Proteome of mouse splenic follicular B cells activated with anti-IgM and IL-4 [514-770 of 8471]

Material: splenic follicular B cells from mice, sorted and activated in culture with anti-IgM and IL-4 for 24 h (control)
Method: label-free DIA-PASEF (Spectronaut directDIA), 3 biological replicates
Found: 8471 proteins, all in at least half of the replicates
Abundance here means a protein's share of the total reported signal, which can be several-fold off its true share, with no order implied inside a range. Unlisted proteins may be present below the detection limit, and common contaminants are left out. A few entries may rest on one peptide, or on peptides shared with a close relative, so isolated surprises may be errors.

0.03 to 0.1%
Abce1
Abcf1
Acads
Acap1
Acot2
Actr3b
Add1
Adsl
Adss2
Ago2
Aifm1
Aimp2
Ak2
Aldh18a1
Anxa11
Anxa7
Ap1m1
Ap2a1
Apobec3
Aprt
Aqr
Arap1
Arcn1
Arf1
Arhgap25
Arhgap45
Arpc5
Atp1b3
Atp6v1a
Atp6v1b2
B2m
Banf1
Bank1
Baz1b
Bin1
Blmh
Btf3
Bub3
Cacybp
Casp6
Ccar1
Cd22
Cdc5l
Cfl2
Chd3
Cmpk1
Copg1
Copg2
Cops4
Cox5a
Cpne1
Cstf3
Ctnnbl1
Ctps2
Ctss
Cyb5r3
Cyfip1
Cyfip2
Cyp51a1
Dbnl
Dcps
Ddt
Ddx18
Ddx46
Ddx47
Dnaja2
Dnajc13
Dnpep
Dpp3
Eef1b
Eif3e
Eif3h
Eif3i
Eif3m
Eif5
Eif5b
Elmo1
Eml4
Esd
Etf1
Etfb
Farsb
Fdps
Fh
Ftl1
Glod4
Glrx3
Gls
Glyr1
Gmps
Gsn
Gtpbp4
H3c2
Hars1
Hdgf
Heatr1
Herc4
Hint1
Hnrnpa0
Hnrnpul1
Hsd17b10
Hsd17b12
Hspa4l
Hspbp1
Huwe1
Ide
Idh3a
Idi1
Ilf3
Impa1
Ipo7
Isyna1
Itsn2
Kctd12
Khdrbs1
Larp1
Lbr
Letm1
Lpxn
Lrrc59
Macf1
Mat2a
Mcm3
Mcm5
Me2
Mical1
Mndal
Mta2
Mtrex
Mvp
Nap1l4
Napa
Ndufa4
Ndufa9
Ndufs3
Nmt1
Npepps
Nrdc
Nsf
Nt5c
Nudc
Nup155
Nup93
Ogt
Ola1
Ostf1
P01881, Ig delta chain C region secreted form
Pck2
Pdcd11
Pdcd6ip
Pdha1
Pdhb
Pds5b
Pebp1
Plaa
Plec
Plek
Ppp1ca
Prpf31
Prps1
Prpsap2
Psma1
Psma2
Psma5
Psmb10
Psmb3
Psmb8
Psmd12
Psmd13
Psmd5
Ptpn1
Puf60
Pxk
Pygb
Rab14
Rab1a
Rab1b
Raly
Rap1b
Raver1
Rbbp4
Rbm3
Rcc1
Rnf213
Rpl13a
Rpl21
Rpl32
Rpl35a
Rpl37a
Rpl8
Rprd1b
Rps17
Rsl1d1
Sart3
Sdhb
Sec24c
Septin11
Sf1
Sh3kbp1
Slc25a11
Smarca4
Smarcc2
Smc3
Smu1
Snrpa1
Sod1
Sorl1
Srm
Srrt
Srsf3
St13
Stap1
Stk24
Sun2
Supt5h
Sympk
Tap1
Tap2
Tapbp
Tbl3
Tcea1
Tnpo1
Tomm34
Tomm40
Top1
Tor1aip1
Tpr
Tra2b
Trap1
Trip12
Tsr1
Tuba3a
Tuba4a
Twf2
Txndc5
Uba2
Uba6
Ube2d3/Ube2d2
Ube2v1
Ubtf
Upf1
Usp9x
Utp20
Vac14
Vps35
Vps4b
Wdr36
Xrn2

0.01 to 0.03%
Crip1
Dlat
Drg1
Itpr3
Mcm4
Pdcd10
Psmd7
Rpl28
Rps28